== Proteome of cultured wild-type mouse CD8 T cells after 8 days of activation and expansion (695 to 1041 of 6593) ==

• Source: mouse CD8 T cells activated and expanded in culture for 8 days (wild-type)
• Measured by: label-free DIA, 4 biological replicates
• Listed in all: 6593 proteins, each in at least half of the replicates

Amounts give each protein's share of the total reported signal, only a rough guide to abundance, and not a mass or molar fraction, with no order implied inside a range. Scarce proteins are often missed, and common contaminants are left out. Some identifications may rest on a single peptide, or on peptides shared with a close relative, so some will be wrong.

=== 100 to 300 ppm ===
Aars1 (Alanine--tRNA ligase, cytoplasmic); Abcf1 (ATP-binding cassette sub-family F member 1); Acadl (Long-chain specific acyl-CoA dehydrogenase, mitochondrial); Acly (ATP-citrate synthase); Acot7 (Cytosolic acyl coenzyme A thioester hydrolase); Acp1 (Low molecular weight phosphotyrosine protein phosphatase); Acp5 (Tartrate-resistant acid phosphatase type 5); Actr1a/Actr1b (Alpha-centractin); Add3 (Gamma-adducin); Adsl (Adenylosuccinate lyase); Aimp1 (Aminoacyl tRNA synthase complex-interacting multifunctional protein 1); Aip (AH receptor-interacting protein).
Ak2 (Adenylate kinase 2, mitochondrial); Akr1a1 (Aldo-keto reductase family 1 member A1); Aldh18a1 (Delta-1-pyrroline-5-carboxylate synthase); Anxa7 (Annexin A7); Ap1b1/Ap2b1 (AP-1 complex subunit beta-1); Ap2b1 (AP-2 complex subunit beta); Ap2m1 (AP-2 complex subunit mu); Arcn1 (Coatomer subunit delta); Arf6 (ADP-ribosylation factor 6); Arfgap2 (ADP-ribosylation factor GTPase-activating protein 2); Arglu1 (Arginine and glutamate-rich protein 1); Arhgap45 (Rho GTPase-activating protein 45).
Arl6ip5 (PRA1 family protein 3); Arl8b (ADP-ribosylation factor-like protein 8B); Atf1/Creb1 (Cyclic AMP-dependent transcription factor ATF-1); Atp2a2 (Sarcoplasmic/endoplasmic reticulum calcium ATPase 2); Atp5mc2/Atp5mc3/Atp5mc1 (ATP synthase F(0) complex subunit C2, mitochondrial); Atp5me (ATP synthase F(0) complex subunit e, mitochondrial); Atp5mf (ATP synthase F(0) complex subunit f, mitochondrial); Atp5mg (ATP synthase F(0) complex subunit g, mitochondrial); Atp6v1a (V-type proton ATPase catalytic subunit A); Atxn2l (Ataxin-2-like protein); Banf1 (Barrier-to-autointegration factor); Bax (Apoptosis regulator BAX).
Baz1b (Tyrosine-protein kinase BAZ1B); Bcap31 (B-cell receptor-associated protein 31); Bcat2 (Branched-chain-amino-acid aminotransferase, mitochondrial); Bclaf1 (Bcl-2-associated transcription factor 1); Bdh1 (D-beta-hydroxybutyrate dehydrogenase, mitochondrial); Blvra (Biliverdin reductase A); Bola2 (BolA-like protein 2); Bzw2 (eIF5-mimic protein 1); Calhm6 (Calcium homeostasis modulator protein 6); Cand1 (Cullin-associated NEDD8-dissociated protein 1); Capn1 (Calpain-1 catalytic subunit); Capn2 (Calpain-2 catalytic subunit).
Capns1 (Calpain small subunit 1); Casp6 (Caspase-6); Cat (Catalase); Cbx5 (Chromobox protein homolog 5); Cd3d (T-cell surface glycoprotein CD3 delta chain); Cd5 (T-cell surface glycoprotein CD5); Cdc37 (Hsp90 co-chaperone Cdc37); Celf1 (CUGBP Elav-like family member 1); Chd4 (Chromodomain-helicase-DNA-binding protein 4); Chmp4b (Charged multivesicular body protein 4b); Ciapin1 (Anamorsin); Clta (Clathrin light chain A).
Cmpk1 (UMP-CMP kinase); Cnn2 (Calponin-2); Coro1b (Coronin-1B); Coro1c (Coronin-1C); Cox6b1 (Cytochrome c oxidase subunit 6B1); Cpne1 (Copine-1); Cse1l (Exportin-2); Csk (Tyrosine-protein kinase CSK); Csnk2a1 (Casein kinase II subunit alpha); Cyb5b (Cytochrome b5 type B); Cyc1 (Cytochrome c1, heme protein, mitochondrial); Cyrib (CYFIP-related Rac1 interactor B).
Dcps (m7GpppX diphosphatase); Ddb1 (DNA damage-binding protein 1); Ddx6 (Probable ATP-dependent RNA helicase DDX6); Dglucy (D-glutamate cyclase, mitochondrial); Dhx8/Dhx15 (ATP-dependent RNA helicase DHX8); Dld (Dihydrolipoyl dehydrogenase, mitochondrial); Dnaja1 (DnaJ homolog subfamily A member 1); Dnajb11 (DnaJ homolog subfamily B member 11); Dnajc2 (DnaJ homolog subfamily C member 2); Dnajc9 (DnaJ homolog subfamily C member 9); Dnm1l (Dynamin-1-like protein); Dock2 (Dedicator of cytokinesis protein 2).
Dpp3 (Dipeptidyl peptidase 3); Dpp4 (Dipeptidyl peptidase 4); Dpy30 (Protein dpy-30 homolog); Dync1h1 (Cytoplasmic dynein 1 heavy chain 1); Eif2a (Eukaryotic translation initiation factor 2A); Eif2s2 (Eukaryotic translation initiation factor 2 subunit 2); Eif3c (Eukaryotic translation initiation factor 3 subunit C); Eif3h (Eukaryotic translation initiation factor 3 subunit H); Eif3j1/Eif3j2 (Eukaryotic translation initiation factor 3 subunit J-A); Eif3l (Eukaryotic translation initiation factor 3 subunit L); Eif4g1 (Eukaryotic translation initiation factor 4 gamma 1); Eif4h (Eukaryotic translation initiation factor 4H).
Eif6 (Eukaryotic translation initiation factor 6); Elmo1 (Engulfment and cell motility protein 1); Epm2aip1 (EPM2A-interacting protein 1); Erap1 (Endoplasmic reticulum aminopeptidase 1); Evl (Ena/VASP-like protein); Fam107b (Protein FAM107B); Farsb (Phenylalanine--tRNA ligase beta subunit); Fkbp3 (Peptidyl-prolyl cis-trans isomerase FKBP3); Fkbp5 (Peptidyl-prolyl cis-trans isomerase FKBP5); Fmr1/Fxr1/Fxr2 (Fragile X messenger ribonucleoprotein 1); Fubp1 (Far upstream element-binding protein 1); Galk1 (Galactokinase).
Gar1 (H/ACA ribonucleoprotein complex subunit 1); Gimap1 (GTPase IMAP family member 1); Gm2a (Ganglioside GM2 activator); Got1 (Aspartate aminotransferase, cytoplasmic); Gpx1 (Glutathione peroxidase 1); Grap2 (GRB2-related adaptor protein 2); Grb2 (Growth factor receptor-bound protein 2); Gsto1 (Glutathione S-transferase omega-1); Gvin1 (Interferon-induced very large GTPase 1); Hadh (Hydroxyacyl-coenzyme A dehydrogenase, mitochondrial); Hat1 (Histone acetyltransferase type B catalytic subunit); Hdac2 (Histone deacetylase 2).
Hmga1 (High mobility group protein HMG-I/HMG-Y); Hnrnpa0 (Heterogeneous nuclear ribonucleoprotein A0); Hnrnpdl (Heterogeneous nuclear ribonucleoprotein D-like); Hnrnpul1 (Heterogeneous nuclear ribonucleoprotein U-like protein 1); Hsd17b10 (3-hydroxyacyl-CoA dehydrogenase type-2); Hyou1 (Hypoxia up-regulated protein 1); Ilf2 (Interleukin enhancer-binding factor 2); Immt (MICOS complex subunit Mic60); Impa2 (Inositol monophosphatase 2); Ipo5 (Importin-5); Ipo7 (Importin-7); Isg15 (Ubiquitin-like protein ISG15).
Itgb5 (Integrin beta-5); Kpna3 (Importin subunit alpha-4); Lamp2 (Lysosome-associated membrane glycoprotein 2); Larp1 (La-related protein 1); Lars1 (Leucine--tRNA ligase, cytoplasmic); Lcp2 (Lymphocyte cytosolic protein 2); Lig1 (DNA ligase 1); Lman2 (Vesicular integral-membrane protein VIP36); Lonp1 (Lon protease homolog, mitochondrial); Lrch3 (DISP complex protein LRCH3); Lsm3 (U6 snRNA-associated Sm-like protein LSm3); Lsm7 (U6 snRNA-associated Sm-like protein LSm7).
Lsm8 (U6 snRNA-associated Sm-like protein LSm8); Luc7l2 (Putative RNA-binding protein Luc7-like 2); Mad2l1 (Mitotic spindle assembly checkpoint protein MAD2A); Magoh/Magohb (Protein mago nashi homolog); Mapk1 (Mitogen-activated protein kinase 1); Mars1 (Methionine--tRNA ligase, cytoplasmic); Matr3 (Matrin-3); Mbnl3/Mbnl1 (Muscleblind-like protein 3); Mlec (Malectin); Mrpl12 (Large ribosomal subunit protein bL12m); Mrpl46 (Large ribosomal subunit protein mL46); Msh6 (DNA mismatch repair protein Msh6).
Mta1 (Metastasis-associated protein MTA1); Mtap (S-methyl-5'-thioadenosine phosphorylase); Naa15 (N-alpha-acetyltransferase 15, NatA auxiliary subunit); Nampt (Nicotinamide phosphoribosyltransferase); Nans (N-acetylneuraminate-9-phosphate synthase); Nars1 (Asparagine--tRNA ligase, cytoplasmic); Nat10 (RNA cytidine acetyltransferase); Ncapd2 (Condensin complex subunit 1); Ndufa13 (NADH dehydrogenase [ubiquinone] 1 alpha subcomplex subunit 13); Ndufa4 (Cytochrome c oxidase subunit NDUFA4); Ndufb11 (NADH dehydrogenase [ubiquinone] 1 beta subcomplex subunit 11, mitochondrial); Nedd8 (Ubiquitin-like protein NEDD8).
Nol7 (U3 small nucleolar RNA-associated protein NOL7); Nop58 (Nucleolar protein 58); Nsfl1c (NSFL1 cofactor p47); Nsun2 (RNA cytosine C(5)-methyltransferase NSUN2); Nt5c (5'(3')-deoxyribonucleotidase, cytosolic type); Nt5c3a (Cytosolic 5'-nucleotidase 3A); Nudc (Nuclear migration protein nudC); Nudcd2 (NudC domain-containing protein 2); Nudt21 (Cleavage and polyadenylation specificity factor subunit 5); Numa1 (Nuclear mitotic apparatus protein 1); Nup210 (Nuclear pore membrane glycoprotein 210); Ogdh (2-oxoglutarate dehydrogenase complex component E1).
Otub1 (Ubiquitin thioesterase OTUB1); Oxsr1 (Serine/threonine-protein kinase OSR1); P01851 (T-cell receptor beta-2 chain C region); Pafah1b1 (Platelet-activating factor acetylhydrolase IB subunit beta); Pcnp (PEST proteolytic signal-containing nuclear protein); Pdcd10 (Programmed cell death protein 10); Pdlim1 (PDZ and LIM domain protein 1); Pfdn2 (Prefoldin subunit 2); Pfdn5 (Prefoldin subunit 5); Pfdn6 (Prefoldin subunit 6); Phf5a (PHD finger-like domain-containing protein 5A); Pld3 (5'-3' exonuclease PLD3).
Plec (Plectin); Pnp (Purine nucleoside phosphorylase); Pnpla2 (Patatin-like phospholipase domain-containing protein 2); Ppid (Peptidyl-prolyl cis-trans isomerase D); Ppih (Peptidyl-prolyl cis-trans isomerase H); Ppil1 (Peptidyl-prolyl cis-trans isomerase-like 1); Prep (Prolyl endopeptidase); Prkaca/Prkacb (cAMP-dependent protein kinase catalytic subunit alpha); Prkcsh (Glucosidase 2 subunit beta); Prps1 (Ribose-phosphate pyrophosphokinase 1); Prps2/Prps1 (Ribose-phosphate pyrophosphokinase 2); Psip1 (PC4 and SFRS1-interacting protein).
Psmb7 (Proteasome subunit beta type-7); Psmc2 (26S proteasome regulatory subunit 7); Psmc5 (26S proteasome regulatory subunit 8); Psmc6 (26S proteasome regulatory subunit 10B); Psmd1 (26S proteasome non-ATPase regulatory subunit 1); Psmd3 (26S proteasome non-ATPase regulatory subunit 3); Psmd4 (26S proteasome non-ATPase regulatory subunit 4); Psmd5 (26S proteasome non-ATPase regulatory subunit 5); Ptbp3 (Polypyrimidine tract-binding protein 3); Ptges3 (Prostaglandin E synthase 3); Pygb/Pygl/Pygm (Glycogen phosphorylase, brain form); Qars1 (Glutamine--tRNA ligase).
Qsox1 (Sulfhydryl oxidase 1); Rab1b (Ras-related protein Rab-1B); Rab27a (Ras-related protein Rab-27A); Rad23b (UV excision repair protein RAD23 homolog B); Rars1 (Arginine--tRNA ligase, cytoplasmic); Rbbp7 (Histone-binding protein RBBP7); Rbm14 (RNA-binding protein 14); Rbm39 (RNA-binding protein 39); Rfc4 (Replication factor C subunit 4); Rpa1 (Replication protein A 70 kDa DNA-binding subunit); Rpa2 (Replication protein A 32 kDa subunit); Rpl22l1 (Ribosomal protein eL22-like 1).
Rpl37 (Large ribosomal subunit protein eL37); Rps29 (Small ribosomal subunit protein uS14); Rps6ka1/Rps6ka3/Rps6ka6 (Ribosomal protein S6 kinase alpha-1); Rsl24d1 (Probable ribosome biogenesis protein RLP24); Rtn3 (Reticulon-3); RTRAF (RNA transcription, translation and transport factor protein); Runx3 (Runt-related transcription factor 3); Sacm1l (Phosphatidylinositol-3-phosphatase SAC1); Sash3 (SAM and SH3 domain-containing protein 3); Scp2 (Sterol carrier protein 2); Sec11a (Signal peptidase complex catalytic subunit SEC11A); Sec13 (Protein SEC13 homolog).
Sec22b (Vesicle-trafficking protein SEC22b); Sec61b (Protein transport protein Sec61 subunit beta); Sf1 (Splicing factor 1); Sf3a1 (Splicing factor 3A subunit 1); Sf3a3 (Splicing factor 3A subunit 3); Sf3b1 (Splicing factor 3B subunit 1); Sf3b5 (Splicing factor 3B subunit 5); Sfxn1 (Sideroflexin-1); Sh3kbp1 (SH3 domain-containing kinase-binding protein 1); Shmt1 (Serine hydroxymethyltransferase, cytosolic); Skic8 (Superkiller complex protein 8); Slk/Stk10 (STE20-like serine/threonine-protein kinase).
Smarcc1/Smarcc2 (SWI/SNF complex subunit SMARCC1); Smarcd2 (SWI/SNF-related matrix-associated actin-dependent regulator of chromatin subfamily D member 2); Smc1a (Structural maintenance of chromosomes protein 1A); Smc2 (Structural maintenance of chromosomes protein 2); Snrnp40 (U5 small nuclear ribonucleoprotein 40 kDa protein); Snrpa/Snrpb2 (U1 small nuclear ribonucleoprotein A); Snrpb2 (U2 small nuclear ribonucleoprotein B''); Snx2 (Sorting nexin-2); Son (Protein SON); Spcs1 (Signal peptidase complex subunit 1); Spcs2 (Signal peptidase complex subunit 2); Srm (Spermidine synthase).
Srrm1 (Serine/arginine repetitive matrix protein 1); Srrm2 (Serine/arginine repetitive matrix protein 2); Ssbp1 (Single-stranded DNA-binding protein, mitochondrial); Ssr1 (Translocon-associated protein subunit alpha); St13 (Hsc70-interacting protein); Sucla2 (Succinate--CoA ligase [ADP-forming] subunit beta, mitochondrial); Suclg1 (Succinate--CoA ligase [ADP/GDP-forming] subunit alpha, mitochondrial); Sugt1 (Protein SGT1 homolog); Sun2 (SUN domain-containing protein 2); Supt16h (FACT complex subunit SPT16); Tap2 (Antigen peptide transporter 2); Tars3/Tars1 (Threonine--tRNA ligase 2, cytoplasmic).
Tbca (Tubulin-specific chaperone A); Tcea1 (Transcription elongation factor A protein 1); Tcf7 (Transcription factor 7); Tcof1 (Treacle protein); Tfrc (Transferrin receptor protein 1); Tgtp2/Tgtp1 (T-cell-specific guanine nucleotide triphosphate-binding protein 2); Thyn1 (Thymocyte nuclear protein 1); Tnpo1 (Transportin-1); Top2b (DNA topoisomerase 2-beta); Tor1aip1 (Torsin-1A-interacting protein 1); Tpm1 (Tropomyosin alpha-1 chain); Tra2b (Transformer-2 protein homolog beta).
Trap1 (Heat shock protein 75 kDa, mitochondrial); Trim14 (Tripartite motif-containing protein 14); Trir (Telomerase RNA component interacting RNase); Tsn (Translin); Twf1/Twf2 (Twinfilin-1); Twf2 (Twinfilin-2); Txndc17 (Thioredoxin domain-containing protein 17); Ube2d3 (Ubiquitin-conjugating enzyme E2 D3); Ube2l3 (Ubiquitin-conjugating enzyme E2 L3); Ube3a (Ubiquitin-protein ligase E3A); Uchl3 (Ubiquitin carboxyl-terminal hydrolase isozyme L3); Umps (Uridine 5'-monophosphate synthase).
Upf1 (Regulator of nonsense transcripts 1); Uqcrc1 (Cytochrome b-c1 complex subunit 1, mitochondrial); Uqcrc2 (Cytochrome b-c1 complex subunit 2, mitochondrial); Usp5 (Ubiquitin carboxyl-terminal hydrolase 5); Vapa (Vesicle-associated membrane protein-associated protein A); Vav1 (Proto-oncogene vav); Vma21 (Vacuolar ATPase assembly integral membrane protein Vma21); Vps25 (Vacuolar protein-sorting-associated protein 25); Vps29 (Vacuolar protein sorting-associated protein 29); Vps4b/Fignl1/Vps4a (Vacuolar protein sorting-associated protein 4B); Vrk1 (Serine/threonine-protein kinase VRK1); Wars1 (Tryptophan--tRNA ligase, cytoplasmic).
Was (Actin nucleation-promoting factor WAS); Wdr46 (WD repeat-containing protein 46); Wdr82 (WD repeat-containing protein 82); Wipf1 (WAS/WASL-interacting protein family member 1); Yars1 (Tyrosine--tRNA ligase, cytoplasmic); Znf207 (BUB3-interacting and GLEBS motif-containing protein ZNF207).

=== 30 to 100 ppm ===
Abi1 (Abl interactor 1); Adrm1 (Proteasomal ubiquitin receptor ADRM1); Aifm1 (Apoptosis-inducing factor 1, mitochondrial); Bri3bp (BRI3-binding protein); Btf3 (Transcription factor BTF3); Cd6 (T-cell differentiation antigen CD6); Csnk2b (Casein kinase II subunit beta); Cul1 (Cullin-1); Exoc1 (Exocyst complex component 1); Hexb (Beta-hexosaminidase subunit beta); Iars1 (Isoleucine--tRNA ligase, cytoplasmic); Ide (Insulin-degrading enzyme); Ifi35 (Interferon-induced 35 kDa protein homolog); Jak1 (Tyrosine-protein kinase JAK1); Kif4 (Chromosome-associated kinesin KIF4).
Manf (Mesencephalic astrocyte-derived neurotrophic factor); Ndufs1 (NADH-ubiquinone oxidoreductase 75 kDa subunit, mitochondrial); Nfkb1 (Nuclear factor NF-kappa-B p105 subunit); Oat (Ornithine aminotransferase, mitochondrial); Pdhb (Pyruvate dehydrogenase E1 component subunit beta, mitochondrial); Rab10/Rab13 (Ras-related protein Rab-10); Rangap1 (Ran GTPase-activating protein 1); Spcs3 (Signal peptidase complex subunit 3); Stoml2 (Stomatin-like protein 2, mitochondrial); Timm9 (Mitochondrial import inner membrane translocase subunit Tim9); Ube2k (Ubiquitin-conjugating enzyme E2 K); Uchl1 (Ubiquitin carboxyl-terminal hydrolase isozyme L1); Xpc (DNA repair protein complementing XP-C cells homolog); Zyx (Zyxin).